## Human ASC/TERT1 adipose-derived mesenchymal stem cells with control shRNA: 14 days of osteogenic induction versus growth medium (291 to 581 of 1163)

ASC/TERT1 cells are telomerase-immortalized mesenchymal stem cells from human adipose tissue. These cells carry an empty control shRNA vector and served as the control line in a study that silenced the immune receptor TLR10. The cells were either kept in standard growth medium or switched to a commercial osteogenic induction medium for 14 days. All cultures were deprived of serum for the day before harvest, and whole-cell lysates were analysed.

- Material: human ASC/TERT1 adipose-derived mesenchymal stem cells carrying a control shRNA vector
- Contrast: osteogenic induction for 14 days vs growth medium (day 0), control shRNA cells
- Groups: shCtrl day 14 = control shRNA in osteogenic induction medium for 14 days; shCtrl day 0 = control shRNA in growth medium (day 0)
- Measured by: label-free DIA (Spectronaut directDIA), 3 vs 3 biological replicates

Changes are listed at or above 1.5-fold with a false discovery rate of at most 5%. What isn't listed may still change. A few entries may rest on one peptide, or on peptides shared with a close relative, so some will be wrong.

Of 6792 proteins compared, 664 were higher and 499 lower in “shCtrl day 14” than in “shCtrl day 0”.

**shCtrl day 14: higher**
gene	protein name	fold	same direction in
APOL2	Apolipoprotein L2	3.5-fold	3/3
MGLL	Monoglyceride lipase	3.5-fold	3/3
SNX21	Sorting nexin-21	3.4-fold	3/3
EPC1	Enhancer of polycomb homolog 1	3.4-fold	3/3
HSPB6	Heat shock protein beta-6	3.4-fold	3/3
ZFR2	Zinc finger RNA-binding protein 2	3.4-fold	3/3
AEBP1	Adipocyte enhancer-binding protein 1	3.4-fold	3/3
ITPR3	Inositol 1,4,5-trisphosphate-gated calcium channel ITPR3	3.4-fold	3/3
NDUFA4	Cytochrome c oxidase subunit NDUFA4	3.4-fold	3/3
SNTB1	Beta-1-syntrophin	3.4-fold	3/3
NDUFA12	NADH dehydrogenase [ubiquinone] 1 alpha subcomplex subunit 12	3.4-fold	3/3
ALDH4A1	Delta-1-pyrroline-5-carboxylate dehydrogenase, mitochondrial	3.3-fold	3/3
OSBPL10	Oxysterol-binding protein-related protein 10	3.3-fold	3/3
IGFN1	Immunoglobulin-like and fibronectin type III domain-containing protein 1	3.3-fold	3/3
CCDC9B	Coiled-coil domain-containing protein 9B	3.3-fold	3/3
SYNC	Syncoilin	3.3-fold	3/3
MYO1D	Unconventional myosin-Id	3.3-fold	3/3
ABCD1	ATP-binding cassette sub-family D member 1	3.3-fold	3/3
TIMMDC1	Complex I assembly factor TIMMDC1, mitochondrial	3.3-fold	3/3
MTRR	Methionine synthase reductase	3.3-fold	3/3
NME3	Nucleoside diphosphate kinase 3	3.2-fold	3/3
VLDLR	Very low-density lipoprotein receptor	3.2-fold	3/3
PRKG1	cGMP-dependent protein kinase 1	3.2-fold	3/3
AOX1	Aldehyde oxidase	3.2-fold	3/3
TNS2	Tensin-2	3.2-fold	3/3
ENG	Endoglin	3.2-fold	3/3
PXDN	Peroxidasin homolog	3.2-fold	3/3
GSTK1	Glutathione S-transferase kappa 1	3.2-fold	3/3
NFIA	Nuclear factor 1 A-type	3.2-fold	3/3
SLC27A3	Long-chain fatty acid transport protein 3	3.2-fold	3/3
ITPK1	Inositol-tetrakisphosphate 1-kinase	3.2-fold	3/3
CORO2B	Coronin-2B	3.1-fold	3/3
ITGBL1	Integrin beta-like protein 1	3.1-fold	3/3
DPYSL2	Dihydropyrimidinase-related protein 2	3.1-fold	3/3
CRIP2	Cysteine-rich protein 2	3.1-fold	3/3
LPCAT1	Lysophosphatidylcholine acyltransferase 1	3.1-fold	3/3
PLXND1	Plexin-D1	3.1-fold	3/3
CRABP2	Cellular retinoic acid-binding protein 2	3.1-fold	3/3
HMGN4	High mobility group nucleosome-binding domain-containing protein 4	3.1-fold	3/3
MGST3	Glutathione S-transferase 3, mitochondrial	3.1-fold	3/3
TPM1	Tropomyosin alpha-1 chain	3.1-fold	3/3
SPARC	SPARC	3.1-fold	3/3
BAG1	BAG family molecular chaperone regulator 1	3.1-fold	3/3
PLIN4	Perilipin-4	3.1-fold	3/3
ZNF30	Zinc finger protein 30	3.1-fold	3/3
COX7B	Cytochrome c oxidase subunit 7B, mitochondrial	3.1-fold	3/3
COL12A1	Collagen alpha-1(XII) chain	3.1-fold	3/3
SAR1A	Small COPII coat GTPase SAR1A	3-fold	3/3
NIBAN1	Protein Niban 1	3-fold	3/3
IGF2	Insulin-like growth factor 2	3-fold	3/3
MAPK13	Mitogen-activated protein kinase 13	3-fold	3/3
RFTN2	Raftlin-2	3-fold	3/3
GMPR	GMP reductase 1	3-fold	3/3
IRAK1	Interleukin-1 receptor-associated kinase 1	3-fold	3/3
DMAC2	Distal membrane-arm assembly complex protein 2	3-fold	3/3
COL1A1	Collagen alpha-1(I) chain	2.9-fold	3/3
PRUNE2	Protein prune homolog 2	2.9-fold	3/3
GULP1	PTB domain-containing engulfment adapter protein 1	2.9-fold	3/3
NDUFA9	NADH dehydrogenase [ubiquinone] 1 alpha subcomplex subunit 9, mitochondrial	2.9-fold	3/3
RNASEL	2-5A-dependent ribonuclease	2.9-fold	3/3
ATP5MG	ATP synthase F(0) complex subunit g, mitochondrial	2.9-fold	3/3
SEMA3C	Semaphorin-3C	2.9-fold	3/3
WDR35	WD repeat-containing protein 35	2.9-fold	3/3
FGD4	FYVE, RhoGEF and PH domain-containing protein 4	2.8-fold	3/3
ACO1	Cytoplasmic aconitate hydratase	2.8-fold	3/3
AMACR	Alpha-methylacyl-CoA racemase	2.8-fold	3/3
RAB6C	Ras-related protein Rab-6C	2.8-fold	3/3
ADARB1	Double-stranded RNA-specific editase 1	2.8-fold	3/3
PTP4A2	Protein tyrosine phosphatase type IVA 2	2.8-fold	3/3
MFAP4	Microfibril-associated glycoprotein 4	2.8-fold	3/3
PPOX	Protoporphyrinogen oxidase	2.8-fold	3/3
MAP1A	Microtubule-associated protein 1A	2.8-fold	3/3
OLFML2B	Olfactomedin-like protein 2B	2.8-fold	3/3
TGFB1I1	Transforming growth factor beta-1-induced transcript 1 protein	2.8-fold	3/3
LAMC1	Laminin subunit gamma-1	2.8-fold	3/3
AKR1C1	Aldo-keto reductase family 1 member C1	2.7-fold	3/3
ITPR2	Inositol 1,4,5-trisphosphate-gated calcium channel ITPR2	2.7-fold	3/3
ANGPTL2	Angiopoietin-related protein 2	2.7-fold	3/3
PLCXD3	PI-PLC X domain-containing protein 3	2.7-fold	3/3
MTHFD2	Bifunctional methylenetetrahydrofolate dehydrogenase/cyclohydrolase, mitochondrial	2.7-fold	3/3
PHLDB1	Pleckstrin homology-like domain family B member 1	2.7-fold	3/3
DCN	Decorin	2.7-fold	3/3
CEP152	Centrosomal protein of 152 kDa	2.7-fold	2/2
CYB5R1	NADH-cytochrome b5 reductase 1	2.7-fold	3/3
REEP3	Receptor expression-enhancing protein 3	2.7-fold	3/3
CSRP2	Cysteine and glycine-rich protein 2	2.7-fold	3/3
ACSS1	Acetyl-coenzyme A synthetase 2-like, mitochondrial	2.6-fold	3/3
MICAL1	[F-actin]-monooxygenase MICAL1	2.6-fold	3/3
GAS6	Growth arrest-specific protein 6	2.6-fold	3/3
KIF5C	Kinesin heavy chain isoform 5C	2.6-fold	2/2
GCLC	Glutamate--cysteine ligase catalytic subunit	2.6-fold	3/3
S100A4	Protein S100-A4	2.6-fold	3/3
RECK	Reversion-inducing cysteine-rich protein with Kazal motifs	2.6-fold	3/3
SRPX2	Sushi repeat-containing protein SRPX2	2.6-fold	3/3
DSP	Desmoplakin	2.6-fold	3/3
ROR2	Tyrosine-protein kinase transmembrane receptor ROR2	2.6-fold	3/3
MEGF9	Multiple epidermal growth factor-like domains protein 9	2.6-fold	3/3
ADGRE5	Adhesion G protein-coupled receptor E5	2.6-fold	3/3
ENTPD5	Nucleoside diphosphate phosphatase ENTPD5	2.6-fold	3/3
FDX1	Adrenodoxin, mitochondrial	2.6-fold	3/3
MT-ATP8	ATP synthase F(0) complex subunit 8	2.6-fold	3/3
ARMCX3	Armadillo repeat-containing X-linked protein 3	2.6-fold	3/3
CIAO3	Cytosolic iron-sulfur assembly component 3	2.6-fold	3/3
PTRH1	Peptidyl-tRNA hydrolase	2.5-fold	3/3
MTR	Methionine synthase	2.5-fold	3/3
TJP2	Tight junction protein 2	2.5-fold	3/3
CD248	Endosialin	2.5-fold	3/3
TP53I3	Quinone oxidoreductase PIG3	2.5-fold	3/3
COL14A1	Collagen alpha-1(XIV) chain	2.5-fold	3/3
COL16A1	Collagen alpha-1(XVI) chain	2.5-fold	3/3
CTSD	Cathepsin D	2.5-fold	3/3
LOX	Protein-lysine 6-oxidase	2.5-fold	3/3
ZDHHC3	Palmitoyltransferase ZDHHC3	2.5-fold	3/3
MOCOS	Molybdenum cofactor sulfurase	2.5-fold	3/3
PAGE5	P antigen family member 5	2.5-fold	3/3
SNCA	Alpha-synuclein	2.5-fold	3/3
COX7C	Cytochrome c oxidase subunit 7C, mitochondrial	2.5-fold	3/3
SUOX	Sulfite oxidase, mitochondrial	2.5-fold	3/3
BACE1	Beta-secretase 1	2.5-fold	3/3
COX4I1	Cytochrome c oxidase subunit 4 isoform 1, mitochondrial	2.4-fold	3/3
HIP1	Huntingtin-interacting protein 1	2.4-fold	3/3
NHLRC3	NHL repeat-containing protein 3	2.4-fold	3/3
TCEAL3	Transcription elongation factor A protein-like 3	2.4-fold	3/3
GLIPR2	Golgi-associated plant pathogenesis-related protein 1	2.4-fold	3/3
SERPINH1	Serpin H1	2.4-fold	3/3
CANT1	Soluble calcium-activated nucleotidase 1	2.4-fold	2/2
HSD17B10	3-hydroxyacyl-CoA dehydrogenase type-2	2.4-fold	3/3
GGT5	Glutathione hydrolase 5 proenzyme	2.4-fold	3/3
SLC27A4	Long-chain fatty acid transport protein 4	2.4-fold	3/3
ASAH1	Acid ceramidase	2.4-fold	3/3
CALD1	Caldesmon	2.4-fold	3/3
SEMA3A	Semaphorin-3A	2.4-fold	3/3
SDR39U1	Epimerase family protein SDR39U1	2.4-fold	3/3
LDHD	Probable D-lactate dehydrogenase, mitochondrial	2.4-fold	3/3
ACOT2	Acyl-coenzyme A thioesterase 2, mitochondrial	2.4-fold	3/3
ENPEP	Glutamyl aminopeptidase	2.4-fold	3/3
DHRS1	Dehydrogenase/reductase SDR family member 1	2.4-fold	3/3
PDLIM1	PDZ and LIM domain protein 1	2.4-fold	3/3
NAALADL2	Inactive N-acetylated-alpha-linked acidic dipeptidase-like protein 2	2.4-fold	2/2
SYNE2	Nesprin-2	2.3-fold	3/3
NT5C3A	Cytosolic 5'-nucleotidase 3A	2.3-fold	3/3
SDSL	Serine dehydratase-like	2.3-fold	3/3
ACOT1	Acyl-coenzyme A thioesterase 1	2.3-fold	3/3
TBC1D2	TBC1 domain family member 2A	2.3-fold	3/3
MSRB3	Methionine-R-sulfoxide reductase B3	2.3-fold	3/3
BMP1	Bone morphogenetic protein 1	2.3-fold	3/3

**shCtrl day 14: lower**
gene	description	fold	same direction in
IFT88	Intraflagellar transport protein 88 homolog	2.3-fold	3/3
RASA2	Ras GTPase-activating protein 2	2.3-fold	3/3
POP1	Ribonucleases P/MRP protein subunit POP1	2.3-fold	3/3
MOXD1	DBH-like monooxygenase protein 1	2.3-fold	3/3
RIN1	Ras and Rab interactor 1	2.3-fold	3/3
ARIH2	E3 ubiquitin-protein ligase ARIH2	2.3-fold	3/3
CES2	Cocaine esterase	2.3-fold	3/3
ENPP1	Ectonucleotide pyrophosphatase/phosphodiesterase family member 1	2.3-fold	3/3
SDCBP	Syntenin-1	2.2-fold	3/3
TBC1D23	TBC1 domain family member 23	2.2-fold	3/3
RSBN1	Lysine-specific demethylase 9	2.2-fold	2/2
AK5	Adenylate kinase isoenzyme 5	2.2-fold	3/3
MARCKSL1	MARCKS-related protein	2.2-fold	3/3
PAMR1	Inactive serine protease PAMR1	2.2-fold	3/3
HSPA4L	Heat shock 70 kDa protein 4L	2.2-fold	3/3
OSBPL6	Oxysterol-binding protein-related protein 6	2.2-fold	3/3
STX6	Syntaxin-6	2.2-fold	3/3
TPI1	Triosephosphate isomerase	2.2-fold	3/3
LOXL4	Lysyl oxidase homolog 4	2.2-fold	3/3
TRMT1L	tRNA (guanine(27)-N(2))-dimethyltransferase	2.2-fold	3/3
RXRB	Retinoic acid receptor RXR-beta	2.2-fold	2/2
NASP	Nuclear autoantigenic sperm protein	2.2-fold	3/3
TOMM34	Mitochondrial import receptor subunit TOM34	2.2-fold	3/3
NCOA2	Nuclear receptor coactivator 2	2.2-fold	3/3
DOCK10	Dedicator of cytokinesis protein 10	2.2-fold	3/3
MRGBP	MRG/MORF4L-binding protein	2.2-fold	3/3
NFKBIE	NF-kappa-B inhibitor epsilon	2.2-fold	3/3
ALDH1A1	Aldehyde dehydrogenase 1A1	2.2-fold	3/3
TOE1	Target of EGR1 protein 1	2.2-fold	3/3
CHLSN	Protein cholesin	2.1-fold	3/3
PRXL2A	Peroxiredoxin-like 2A	2.1-fold	3/3
KCT2	Keratinocyte-associated transmembrane protein 2	2.1-fold	3/3
NKAP	NF-kappa-B-activating protein	2.1-fold	3/3
KYAT3	Kynurenine--oxoglutarate transaminase 3	2.1-fold	3/3
RBM19	Probable RNA-binding protein 19	2.1-fold	3/3
CBL	E3 ubiquitin-protein ligase CBL	2.1-fold	3/3
SMS	Spermine synthase	2.1-fold	3/3
SESN2	Sestrin-2	2.1-fold	3/3
FZD6	Frizzled-6	2.1-fold	2/2
LTBP3	Latent-transforming growth factor beta-binding protein 3	2.1-fold	3/3
RBPJ	Recombining binding protein suppressor of hairless	2.1-fold	3/3
DNAJB4	DnaJ homolog subfamily B member 4	2.1-fold	3/3
FN1	Fibronectin	2.1-fold	3/3
EPG5	Ectopic P granules protein 5 homolog	2.1-fold	3/3
NEURL4	Neuralized-like protein 4	2.1-fold	2/2
ZNF280C	Zinc finger protein 280C	2.1-fold	3/3
DCXR	L-xylulose reductase	2.1-fold	3/3
USP10	Ubiquitin carboxyl-terminal hydrolase 10	2.1-fold	3/3
PTPRS	Receptor-type tyrosine-protein phosphatase S	2.1-fold	3/3
ARL6IP4	ADP-ribosylation factor-like protein 6-interacting protein 4	2.1-fold	3/3
STBD1	Starch-binding domain-containing protein 1	2.1-fold	3/3
TUT7	Terminal uridylyltransferase 7	2.1-fold	3/3
RRP15	RRP15-like protein	2-fold	3/3
GVINP1	Interferon-induced very large GTPase 1	2-fold	3/3
NUDT14	Uridine diphosphate glucose pyrophosphatase NUDT14	2-fold	3/3
TTLL13	Tubulin polyglutamylase TTLL13	2-fold	2/2
LGALS3BP	Galectin-3-binding protein	2-fold	3/3
DDX60	Probable ATP-dependent RNA helicase DDX60	2-fold	3/3
STK26	Serine/threonine-protein kinase 26	2-fold	3/3
TOP1	DNA topoisomerase 1	2-fold	3/3
TRDMT1	tRNA (cytosine(38)-C(5))-methyltransferase	2-fold	3/3
NOSIP	Nitric oxide synthase-interacting protein	2-fold	3/3
RRM1	Ribonucleoside-diphosphate reductase large subunit	2-fold	3/3
DTD1	D-aminoacyl-tRNA deacylase 1	2-fold	3/3
FARSA	Phenylalanine--tRNA ligase alpha subunit	2-fold	3/3
DCAF16	DDB1- and CUL4-associated factor 16	2-fold	3/3
THG1L	Probable tRNA(His) guanylyltransferase	2-fold	3/3
UTP23	rRNA-processing protein UTP23 homolog	2-fold	3/3
CEBPB	CCAAT/enhancer-binding protein beta	2-fold	3/3
IRS2	Insulin receptor substrate 2	2-fold	3/3
PAICS	Bifunctional phosphoribosylaminoimidazole carboxylase/phosphoribosylaminoimidazole succinocarboxamide synthetase	2-fold	3/3
EFHD2	EF-hand domain-containing protein D2	2-fold	3/3
EXOSC5	Exosome complex component RRP46	2-fold	3/3
MRPL35	Large ribosomal subunit protein bL35m	2-fold	3/3
NOL10	Nucleolar protein 10	2-fold	3/3
ZNF609	Zinc finger protein 609	2-fold	3/3
CFDP1	Craniofacial development protein 1	2-fold	3/3
BCAT1	Branched-chain-amino-acid aminotransferase, cytosolic	1.9-fold	3/3
NEU1	Sialidase-1	1.9-fold	3/3
ZPR1	Zinc finger protein ZPR1	1.9-fold	3/3
MTHFS	5-formyltetrahydrofolate cyclo-ligase	1.9-fold	3/3
CNPY3	Protein canopy homolog 3	1.9-fold	3/3
NHSL1	NHS-like protein 1	1.9-fold	3/3
PFKP	ATP-dependent 6-phosphofructokinase, platelet type	1.9-fold	3/3
RBKS	Ribokinase	1.9-fold	3/3
SIPA1L1	Signal-induced proliferation-associated 1-like protein 1	1.9-fold	3/3
PRKCA	Protein kinase C alpha type	1.9-fold	3/3
TBPL1	TATA box-binding protein-like 1	1.9-fold	3/3
IRF2BP2	Interferon regulatory factor 2-binding protein 2	1.9-fold	3/3
ARID5B	AT-rich interactive domain-containing protein 5B	1.9-fold	3/3
NOP16	Nucleolar protein 16	1.9-fold	3/3
MEPCE	7SK snRNA methylphosphate capping enzyme	1.9-fold	3/3
CACYBP	Calcyclin-binding protein	1.9-fold	3/3
MIX23	Protein MIX23	1.9-fold	3/3
USP11	Ubiquitin carboxyl-terminal hydrolase 11	1.9-fold	3/3
GREM1	Gremlin-1	1.9-fold	3/3
GK	Glycerol kinase	1.9-fold	3/3
ATXN10	Ataxin-10	1.9-fold	3/3
ZNF143	Zinc finger protein 143	1.9-fold	3/3
AAMP	Angio-associated migratory cell protein	1.9-fold	3/3
LDHA	L-lactate dehydrogenase A chain	1.9-fold	3/3
SHROOM2	Protein Shroom2	1.9-fold	3/3
SCAF1	Splicing factor, arginine/serine-rich 19	1.9-fold	3/3
EXOSC1	Exosome complex component CSL4	1.9-fold	3/3
NCAPH	Condensin complex subunit 2	1.9-fold	3/3
FRYL	Protein furry homolog-like	1.9-fold	3/3
PHC2	Polyhomeotic-like protein 2	1.9-fold	3/3
PPIF	Peptidyl-prolyl cis-trans isomerase F, mitochondrial	1.9-fold	3/3
RPS6KB2	Ribosomal protein S6 kinase beta-2	1.9-fold	3/3
GPI	Glucose-6-phosphate isomerase	1.9-fold	3/3
NAA25	N-alpha-acetyltransferase 25, NatB auxiliary subunit	1.9-fold	3/3
THNSL1	Threonine synthase-like 1	1.9-fold	3/3
UTP4	U3 small nucleolar RNA-associated protein 4 homolog	1.9-fold	3/3
SACS	Sacsin	1.9-fold	3/3
EEF1AKMT2	EEF1A lysine methyltransferase 2	1.9-fold	2/2
RRM2B	Ribonucleoside-diphosphate reductase subunit M2 B	1.8-fold	3/3
AATF	Protein AATF	1.8-fold	3/3
WIPI1	WD repeat domain phosphoinositide-interacting protein 1	1.8-fold	3/3
NLE1	Notchless protein homolog 1	1.8-fold	3/3
WTAP	Pre-mRNA-splicing regulator WTAP	1.8-fold	3/3
NUP35	Nucleoporin NUP35	1.8-fold	3/3
HSD17B8	(3R)-3-hydroxyacyl-CoA dehydrogenase	1.8-fold	3/3
NUDT1	Oxidized purine nucleoside triphosphate hydrolase	1.8-fold	3/3
ENO1	Alpha-enolase	1.8-fold	3/3
RANBP1	Ran-specific GTPase-activating protein	1.8-fold	3/3
EBNA1BP2	Probable rRNA-processing protein EBP2	1.8-fold	3/3
PAFAH1B3	Platelet-activating factor acetylhydrolase IB subunit alpha1	1.8-fold	3/3
NUP37	Nucleoporin Nup37	1.8-fold	3/3
EXOSC7	Exosome complex component RRP42	1.8-fold	3/3
MCM5	DNA replication licensing factor MCM5	1.8-fold	3/3
PIK3R2	Phosphatidylinositol 3-kinase regulatory subunit beta	1.8-fold	3/3
SERPINF1	Pigment epithelium-derived factor	1.8-fold	3/3
UCHL5	Ubiquitin carboxyl-terminal hydrolase isozyme L5	1.8-fold	3/3
SHROOM1	Protein Shroom1	1.8-fold	3/3
ACOT7	Cytosolic acyl coenzyme A thioester hydrolase	1.8-fold	3/3
GNPTG	N-acetylglucosamine-1-phosphotransferase subunit gamma	1.8-fold	3/3
UBA6	Ubiquitin-like modifier-activating enzyme 6	1.8-fold	3/3
BCCIP	BRCA2 and CDKN1A-interacting protein	1.8-fold	3/3
PI4KAP1	Putative inactive phosphatidylinositol 4-kinase alpha-like protein P1	1.8-fold	3/3
MKRN1	E3 ubiquitin-protein ligase makorin-1	1.8-fold	3/3
MYOM1	Myomesin-1	1.8-fold	3/3
ALKBH5	RNA demethylase ALKBH5	1.8-fold	3/3
GAPDH	Glyceraldehyde-3-phosphate dehydrogenase	1.8-fold	3/3
SUDS3	Sin3 histone deacetylase corepressor complex component SDS3	1.8-fold	3/3
CHD2	Chromodomain-helicase-DNA-binding protein 2	1.8-fold	3/3